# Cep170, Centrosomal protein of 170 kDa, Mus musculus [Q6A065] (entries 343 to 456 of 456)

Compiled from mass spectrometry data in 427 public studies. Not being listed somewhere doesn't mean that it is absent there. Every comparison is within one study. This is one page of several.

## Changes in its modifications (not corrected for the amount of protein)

- S125 phosphorylation (Q6A065): cultured hippocampal neurons from mouse embryos (DIV21) | high KCl (56 mM, 5 min) vs low KCl (5.6 mM, 5 min) | 1.6× higher (n=4)
- S1260 phosphorylation (Q6A065): mouse 3T3-L1 adipocytes differentiated in culture | dexamethasone vs untreated, both insulin-stimulated | 5.9× higher (n=4)
- S1296 phosphorylation (Q6A065): cortex of 4-6 week-old mice | TrkC D240A;D242A knock-in vs wild type | 1.7× higher (n=4)
- S1384 phosphorylation (Q6A065): mouse NIH3T3 cell clones stably expressing human Erk1 | BVD-523 vs no inhibitor, Erk1 R84S, day 3 | 12× lower (n=3)
- S1407 phosphorylation (Q6A065): quiescent primary lung fibroblasts from mice, grown to confluence in culture | 32 °C vs 37 °C, both in 350 mOsm/l medium | 1.4× lower (n=2)
- S1407 phosphorylation (Q6A065): mouse NMuMG mammary epithelial cells stably expressing the indicated construct | Fgfr2 lacking exon 18 overexpression vs GFP | 3.5× higher (n=4)
- S1407 phosphorylation (Q6A065): mouse NMuMG mammary epithelial cells stably expressing the indicated construct | Fgfr2 lacking exon 18 vs full-length Fgfr2 | 3.3× higher (n=4)
- S1515 phosphorylation (Q6A065): mouse 3T3-L1 adipocytes differentiated in culture | TNF vs untreated, both insulin-stimulated | 2.2× higher (n=4)
- S1515 phosphorylation (Q6A065): mouse 3T3-L1 adipocytes differentiated in culture | TNF vs untreated, both unstimulated | 1.9× higher (n=4)
- S212 phosphorylation (Q6A065): cultured hippocampal neurons from mouse embryos (DIV21) | high KCl (56 mM, 5 min) vs low KCl (5.6 mM, 5 min) | 1.4× higher (n=4)
- S251 phosphorylation (Q6A065): mouse Ba/F3 pro-B cells expressing JAK2 | ruxolitinib and EPO vs EPO alone, wild-type JAK2 | 3.5× lower (n=4)
- S256 phosphorylation (Q6A065): mouse Ba/F3 pro-B cells expressing JAK2 | ruxolitinib and EPO vs EPO alone, wild-type JAK2 | 4.5× lower (n=4)
- S355 phosphorylation (Q6A065): mouse Ba/F3 pro-B cells expressing JAK2 | EPO vs untreated, wild-type JAK2 | 1.9× lower (n=4)
- S355 phosphorylation (Q6A065): mouse Ba/F3 pro-B cells expressing JAK2 | ruxolitinib and EPO vs EPO alone, wild-type JAK2 | 1.9× higher (n=4)
- S355 phosphorylation (Q6A065): mouse Ba/F3 pro-B cells expressing JAK2 V617F | Ybx1 shRNA knockdown vs non-targeting shRNA | 1.7× higher (n=4)
- S355 phosphorylation (Q6A065): Erk1-knockout, Erk2-null mouse embryonic stem cells expressing analogue-sensitive Erk2 Q103A and inducible cRAF-ErT2 | 1-NM-PP1 vs DMSO pretreatment, both with 4OHT induction | 2.1× higher (n=3)
- S355 phosphorylation (Q6A065): quiescent primary lung fibroblasts from mice, grown to confluence in culture | 32 °C vs 37 °C, both in 350 mOsm/l medium | 1.5× lower (n=2)
- S355 phosphorylation (Q6A065): mouse NMuMG mammary epithelial cells stably expressing the indicated construct | full-length Fgfr2 overexpression vs GFP | 1.7× higher (n=4)
- S355 phosphorylation (Q6A065): mouse NMuMG mammary epithelial cells stably expressing the indicated construct | Fgfr2 lacking exon 18 overexpression vs GFP | 1.9× higher (n=4)
- S355 and/or S358 phosphorylation (Q6A065): mouse embryonic stem cells (E14TG2a) differentiated towards epiblast-like cells | 72 h of epiblast-like cell induction vs untreated | 3.3× lower (n=4)
- S358 phosphorylation (Q6A065): mouse Ba/F3 pro-B cells expressing JAK2 | EPO vs untreated, wild-type JAK2 | 1.9× lower (n=4)
- S358 phosphorylation (Q6A065): mouse Ba/F3 pro-B cells expressing JAK2 | ruxolitinib and EPO vs EPO alone, wild-type JAK2 | 1.9× higher (n=4)
- S358 phosphorylation (Q6A065): mouse Ba/F3 pro-B cells expressing JAK2 V617F | Ybx1 shRNA knockdown vs non-targeting shRNA | 1.6× higher (n=4)
- S358 phosphorylation (Q6A065): Erk1-knockout, Erk2-null mouse embryonic stem cells expressing analogue-sensitive Erk2 Q103A and inducible cRAF-ErT2 | 4OHT induction of cRAF-ErT2 (2 h) vs non-induced, both with DMSO | 1.8× lower (n=3)
- S358 phosphorylation (Q6A065): left ventricle tissue of adult mice | enalapril and metoprolol vs saline, in sham-operated mice | 4.3× higher (n=6)
- S358 phosphorylation (Q6A065): quiescent primary lung fibroblasts from mice, grown to confluence in culture | 32 °C vs 37 °C, both in 350 mOsm/l medium | 1.4× lower (n=2)
- S358 phosphorylation (Q6A065): mouse NMuMG mammary epithelial cells stably expressing the indicated construct | Fgfr2 lacking exon 18 overexpression vs GFP | 1.9× higher (n=4)
- S378 phosphorylation (Q6A065): mouse 3T3-L1 adipocytes differentiated in culture | dexamethasone vs untreated, both unstimulated | 17× lower (n=4)
- S378 phosphorylation (Q6A065): mouse Ba/F3 pro-B cells expressing JAK2 | JAK2 V617F vs wild-type JAK2, both untreated | quantified only in V617F untreated (n=4)
- S378 phosphorylation (Q6A065): mouse Ba/F3 pro-B cells expressing JAK2 | EPO vs untreated, wild-type JAK2 | quantified only in WT EPO (n=4)
- S404 phosphorylation (Q6A065): cultured hippocampal neurons from mouse embryos (DIV21) | high KCl (56 mM, 5 min) vs low KCl (5.6 mM, 5 min) | 2× higher (n=4)
- S404 phosphorylation (Q6A065): hippocampus of adult male C57BL/6N mice | pilocarpine-induced status epilepticus vs mock treatment, both 4 h after, diazepam given to both | 1.6× lower (n=4)
- S443 phosphorylation (Q6A065): mouse 3T3-L1 adipocytes differentiated in culture | chronic insulin vs untreated, both insulin-stimulated | 1.8× higher (n=4)
- S443 phosphorylation (Q6A065): mouse 3T3-L1 adipocytes differentiated in culture | dexamethasone vs untreated, both unstimulated | 1.7× higher (n=4)
- S443 phosphorylation (Q6A065): mouse NMuMG mammary epithelial cells stably expressing the indicated construct | Fgfr2 lacking exon 18 overexpression vs GFP | 3.2× higher (n=4)
- S443 phosphorylation (Q6A065): mouse NMuMG mammary epithelial cells stably expressing the indicated construct | Fgfr2 lacking exon 18 vs full-length Fgfr2 | 2× higher (n=4)
- S447 phosphorylation (Q6A065): quiescent primary lung fibroblasts from mice, grown to confluence in culture | 450 mOsm/l medium vs 350 mOsm/l control, both at 37 °C | 1.5× higher (n=2)
- S447 phosphorylation (Q6A065): quiescent primary lung fibroblasts from mice, grown to confluence in culture | 32 °C vs 37 °C, both in 350 mOsm/l medium | 1.5× lower (n=2)
- S463 phosphorylation (Q6A065): 3T3-L1 adipocytes differentiated in culture from fibroblasts | insulin stimulation vs no insulin, both untreated | 4× higher (n=4)
- S463 phosphorylation (Q6A065): mouse 3T3-L1 adipocytes differentiated in culture | insulin (100 nM, 10 min) vs no insulin, in control cells | 6.4× higher (n=6)
- S463 phosphorylation (Q6A065): mouse 3T3-L1 adipocytes differentiated in culture | insulin (100 nM, 10 min) vs no insulin, in dexamethasone-treated cells | 7.7× higher (n=4)
- S463 phosphorylation (Q6A065): mouse 3T3-L1 adipocytes differentiated in culture | insulin (100 nM, 10 min) vs no insulin, in TNF-treated cells | 6× higher (n=4)
- S463 phosphorylation (Q6A065): brain (anterior left hemisphere) of mice | P301S (PS19) tauopathy model vs wild type | 2.2× higher (n=4)
- S463 phosphorylation (Q6A065): ULK1/ULK2 double knockout mouse embryonic fibroblasts | HBSS starvation (1 h) vs fed DMEM, in ULK1-re-expressing cells | 2× lower (n=5)
- S463 phosphorylation (Q6A065): mouse NIH3T3 cell clones stably expressing human Erk1 | day 3 vs day 1 after plating, Erk1 R84H | 5.6× lower (n=3)
- S463 phosphorylation (Q6A065): mouse NMuMG mammary epithelial cells stably expressing the indicated construct | full-length Fgfr2 overexpression vs GFP | 1.8× higher (n=4)
- S463 phosphorylation (Q6A065): mouse NMuMG mammary epithelial cells stably expressing the indicated construct | Fgfr2 lacking exon 18 overexpression vs GFP | 4.6× higher (n=4)
- S463 phosphorylation (Q6A065): mouse NMuMG mammary epithelial cells stably expressing the indicated construct | Fgfr2 lacking exon 18 vs full-length Fgfr2 | 2.5× higher (n=4)
- S463 phosphorylation (Q6A065): mouse NMuMG mammary epithelial cells stably expressing the indicated construct | Fgfr2 lacking exon 18 fused to Bicc1 vs full-length Fgfr2 fused to Bicc1 | 2.7× higher (n=3)
- S494 phosphorylation (Q6A065): quiescent primary lung fibroblasts from mice, grown to confluence in culture | 450 mOsm/l medium vs 350 mOsm/l control, both at 37 °C | 1.3× higher (n=2)
- S568 phosphorylation (Q6A065): cortex of 4-6 week-old mice | TrkC D240A;D242A knock-in vs wild type | 1.6× lower (n=4)
- S662 phosphorylation (Q6A065): cortex of 4-6 week-old mice | TrkC D240A;D242A knock-in vs wild type | 1.3× higher (n=4)
- S717 phosphorylation (Q6A065): cortex of 4-6 week-old mice | TrkC D240A;D242A knock-in vs wild type | 1.3× lower (n=4)
- S717 phosphorylation (Q6A065): hippocampus of adult male C57BL/6N mice | pilocarpine-induced status epilepticus vs mock treatment, both 4 h after, diazepam given to both | 1.6× lower (n=4)
- S829 phosphorylation (Q6A065): mouse Ba/F3 pro-B cells expressing JAK2 | JAK2 V617F vs wild-type JAK2, both untreated | 1.9× lower (n=4)
- S829 phosphorylation (Q6A065): mouse Ba/F3 pro-B cells expressing JAK2 | ruxolitinib and EPO vs EPO alone, wild-type JAK2 | 1.9× lower (n=4)
- S829 phosphorylation (Q6A065): mouse embryonic stem cells (E14TG2a) differentiated towards epiblast-like cells | 72 h of epiblast-like cell induction vs untreated | quantified only in 0 min (n=4)
- S829 phosphorylation (Q6A065): quiescent primary lung fibroblasts from mice, grown to confluence in culture | 450 mOsm/l medium vs 350 mOsm/l control, both at 37 °C | 1.6× higher (n=2)
- S829 phosphorylation (Q6A065): quiescent primary lung fibroblasts from mice, grown to confluence in culture | 32 °C vs 37 °C, both in 350 mOsm/l medium | 1.6× lower (n=2)
- S829 phosphorylation (Q6A065): mouse NMuMG mammary epithelial cells stably expressing the indicated construct | Fgfr2 lacking exon 18 overexpression vs GFP | 1.9× higher (n=4)
- S829+T831 phosphorylation (Q6A065): hippocampus of 4-week-old mice | TrkC D240A;D242A knock-in vs wild type | 1.7× higher (n=4)
- S872 phosphorylation (Q6A065): mouse 3T3-L1 adipocytes differentiated in culture | chronic insulin vs untreated, both insulin-stimulated | 1.7× higher (n=4)
- S872 phosphorylation (Q6A065): quiescent primary lung fibroblasts from mice, grown to confluence in culture | 32 °C vs 37 °C, both in 350 mOsm/l medium | 1.4× lower (n=2)
- S872 phosphorylation (Q6A065): mouse NIH3T3 cell clones stably expressing human Erk1 | day 3 vs day 1 after plating, Erk1 R84H | 3.8× lower (n=3)
- S872 phosphorylation (Q6A065): mouse NIH3T3 cell clones stably expressing human Erk1 | BVD-523 vs no inhibitor, Erk1 R84S, day 3 | 4.4× lower (n=3)
- S872 phosphorylation (Q6A065): mouse NMuMG mammary epithelial cells stably expressing the indicated construct | Fgfr2 lacking exon 18 overexpression vs GFP | 2× higher (n=4)
- S872 phosphorylation (Q6A065): mouse NMuMG mammary epithelial cells stably expressing the indicated construct | Fgfr2 lacking exon 18 vs full-length Fgfr2 | 1.8× higher (n=4)
- S920 phosphorylation (Q6A065): mouse Ba/F3 pro-B cells expressing JAK2 | JAK2 V617F vs wild-type JAK2, both untreated | 2× higher (n=4)
- S920 phosphorylation (Q6A065): mouse Ba/F3 pro-B cells expressing JAK2 V617F | MEK inhibitor vs DMSO | quantified only in MEK inhibitor (n=4)
- S922 phosphorylation (Q6A065): mouse Ba/F3 pro-B cells expressing JAK2 V617F | MEK inhibitor vs DMSO | 4× higher (n=4)
- S922 phosphorylation (Q6A065): cultured hippocampal neurons from mouse embryos (DIV21) | high KCl (56 mM, 5 min) vs low KCl (5.6 mM, 5 min) | 2.8× higher (n=4)
- S922 and/or S925 phosphorylation (Q6A065): mouse Ba/F3 pro-B cells expressing JAK2 | JAK2 V617F vs wild-type JAK2, both untreated | 4.2× higher (n=4)
- S922 and/or S925 phosphorylation (Q6A065): mouse Ba/F3 pro-B cells expressing JAK2 | ruxolitinib and EPO vs EPO alone, wild-type JAK2 | 2.8× higher (n=4)
- S925 phosphorylation (Q6A065): mouse Ba/F3 pro-B cells expressing JAK2 V617F | MEK inhibitor vs DMSO | 4× higher (n=4)
- S925 phosphorylation (Q6A065): mouse Ba/F3 pro-B cells expressing JAK2 V617F | Ybx1 shRNA knockdown vs non-targeting shRNA | 1.6× higher (n=4)
- S925 phosphorylation (Q6A065): quiescent primary lung fibroblasts from mice, grown to confluence in culture | 450 mOsm/l medium vs 350 mOsm/l control, both at 37 °C | 1.4× higher (n=2)
- S950 phosphorylation (Q6A065): quiescent primary lung fibroblasts from mice, grown to confluence in culture | 450 mOsm/l medium vs 350 mOsm/l control, both at 37 °C | 1.7× higher (n=2)
- S950 phosphorylation (Q6A065): mouse NMuMG mammary epithelial cells stably expressing the indicated construct | Fgfr2 lacking exon 18 overexpression vs GFP | 1.7× higher (n=4)
- S950 phosphorylation (Q6A065): mouse NMuMG mammary epithelial cells stably expressing the indicated construct | Fgfr2 lacking exon 18 vs full-length Fgfr2 | 1.5× higher (n=4)
- S950 phosphorylation (Q6A065): isolated pancreatic islets of mice | norepinephrine (30 min) vs untreated | 1.5× lower (n=3)
- S962 phosphorylation (Q6A065): cultured hippocampal neurons from mouse embryos (DIV21) | high KCl (56 mM, 5 min) vs low KCl (5.6 mM, 5 min) | 2× higher (n=4)
- S963 phosphorylation (Q6A065): mouse NIH3T3 cell clones stably expressing human Erk1 | day 3 vs day 1 after plating, Erk1 R84H | 4.3× lower (n=3)
- S973 phosphorylation (Q6A065): cultured hippocampal neurons from mouse embryos (DIV21) | high KCl (56 mM, 5 min) vs low KCl (5.6 mM, 5 min) | 2.5× higher (n=4)
- S983 phosphorylation (Q6A065): cultured hippocampal neurons from mouse embryos (DIV21) | high KCl (56 mM, 5 min) vs low KCl (5.6 mM, 5 min) | 2× higher (n=4)
- S983 phosphorylation (Q6A065): hippocampus of adult male C57BL/6N mice | pilocarpine-induced status epilepticus vs mock treatment, both 4 h after, diazepam given to both | 1.3× lower (n=4)
- S985 phosphorylation (Q6A065): cultured hippocampal neurons from mouse embryos (DIV21) | high KCl (56 mM, 5 min) vs low KCl (5.6 mM, 5 min) | 2.3× higher (n=4)
- S985 phosphorylation (Q6A065): hippocampus of adult male C57BL/6N mice | pilocarpine-induced status epilepticus vs mock treatment, both 4 h after, diazepam given to both | 1.4× lower (n=4)
- T1012 phosphorylation (Q6A065): mouse NMuMG mammary epithelial cells stably expressing the indicated construct | Fgfr2 lacking exon 18 fused to Bicc1 vs full-length Fgfr2 fused to Bicc1 | 1.9× higher (n=3)
- T1044 phosphorylation (Q6A065): mouse 3T3-L1 adipocytes differentiated in culture | insulin (100 nM, 10 min) vs no insulin, in control cells | 3.2× lower (n=6)
- T1044 phosphorylation (Q6A065): mouse 3T3-L1 adipocytes differentiated in culture | insulin (100 nM, 10 min) vs no insulin, in dexamethasone-treated cells | 1.9× lower (n=4)
- T1044 phosphorylation (Q6A065): mouse 3T3-L1 adipocytes differentiated in culture | insulin (100 nM, 10 min) vs no insulin, in TNF-treated cells | 2.4× lower (n=4)
- T1044 phosphorylation (Q6A065): mouse 3T3-L1 adipocytes differentiated in culture | insulin (100 nM, 10 min) vs no insulin, in MPQ-treated cells | 2.2× lower (n=4)
- T1044 phosphorylation (Q6A065): mouse 3T3-L1 adipocytes differentiated in culture | chronic insulin vs untreated, both insulin-stimulated | 2.9× higher (n=4)
- T1047 phosphorylation (Q6A065): mouse 3T3-L1 adipocytes differentiated in culture | insulin (100 nM, 10 min) vs no insulin, in dexamethasone-treated cells | 2.2× lower (n=4)
- T1047 phosphorylation (Q6A065): mouse 3T3-L1 adipocytes differentiated in culture | insulin (100 nM, 10 min) vs no insulin, in MPQ-treated cells | 2.7× lower (n=4)
- T1047 phosphorylation (Q6A065): mouse Ba/F3 pro-B cells expressing JAK2 | ruxolitinib and EPO vs EPO alone, wild-type JAK2 | 4.9× lower (n=4)
- T1068 phosphorylation (Q6A065): ULK1/ULK2 double knockout mouse embryonic fibroblasts | HBSS starvation (1 h) vs fed DMEM, in ULK1-re-expressing cells | 1.6× higher (n=5)
- T1081 phosphorylation (Q6A065): mouse NMuMG mammary epithelial cells stably expressing the indicated construct | Fgfr2 lacking exon 18 overexpression vs GFP | 1.9× higher (n=4)
- T1081 phosphorylation (Q6A065): mouse NMuMG mammary epithelial cells stably expressing the indicated construct | Fgfr2 lacking exon 18 vs full-length Fgfr2 | 1.5× higher (n=4)
- T1376 phosphorylation (Q6A065): quiescent primary lung fibroblasts from mice, grown to confluence in culture | 32 °C vs 37 °C, both in 350 mOsm/l medium | 1.4× lower (n=2)
- T257 phosphorylation (Q6A065): mouse Ba/F3 pro-B cells expressing JAK2 | EPO vs untreated, wild-type JAK2 | 1.6× higher (n=4)
- T257 phosphorylation (Q6A065): mouse Ba/F3 pro-B cells expressing JAK2 | ruxolitinib and EPO vs EPO alone, wild-type JAK2 | 4.7× lower (n=4)
- T413 phosphorylation (Q6A065): hippocampus of adult male C57BL/6N mice | pilocarpine-induced status epilepticus vs mock treatment, both 4 h after, diazepam given to both | 1.7× lower (n=4)
- T639 phosphorylation (Q6A065): quiescent primary lung fibroblasts from mice, grown to confluence in culture | 450 mOsm/l medium vs 350 mOsm/l control, both at 37 °C | 1.6× higher (n=2)
- T752 phosphorylation (Q6A065): ULK1/ULK2 double knockout mouse embryonic fibroblasts | HBSS starvation (1 h) vs fed DMEM, in ULK1-re-expressing cells | 4.5× lower (n=5)
- T906 phosphorylation (Q6A065): quiescent primary lung fibroblasts from mice, grown to confluence in culture | 450 mOsm/l medium vs 350 mOsm/l control, both at 37 °C | 1.4× higher (n=2)
- T912 phosphorylation (Q6A065): mouse 3T3-L1 adipocytes differentiated in culture | insulin (100 nM, 10 min) vs no insulin, in control cells | 2.5× higher (n=6)
- T912 phosphorylation (Q6A065): mouse 3T3-L1 adipocytes differentiated in culture | insulin (100 nM, 10 min) vs no insulin, in dexamethasone-treated cells | 11× higher (n=4)
- T912 phosphorylation (Q6A065): mouse 3T3-L1 adipocytes differentiated in culture | insulin (100 nM, 10 min) vs no insulin, in MPQ-treated cells | 2.2× higher (n=4)
- T912 phosphorylation (Q6A065): mouse 3T3-L1 adipocytes differentiated in culture | dexamethasone vs untreated, both unstimulated | 4.4× lower (n=4)
- T912 phosphorylation (Q6A065): quiescent primary lung fibroblasts from mice, grown to confluence in culture | 32 °C vs 37 °C, both in 350 mOsm/l medium | 2× lower (n=2)
- Y1227 phosphorylation (Q6A065): mouse 3T3-L1 adipocytes differentiated in culture | insulin (100 nM, 10 min) vs no insulin, in control cells | 4.3× lower (n=6)
- Y1227 phosphorylation (Q6A065): mouse 3T3-L1 adipocytes differentiated in culture | dexamethasone vs untreated, both unstimulated | 2.4× lower (n=4)
- Y363 phosphorylation (Q6A065): quiescent primary lung fibroblasts from mice, grown to confluence in culture | 32 °C vs 37 °C, both in 350 mOsm/l medium | 1.4× lower (n=2)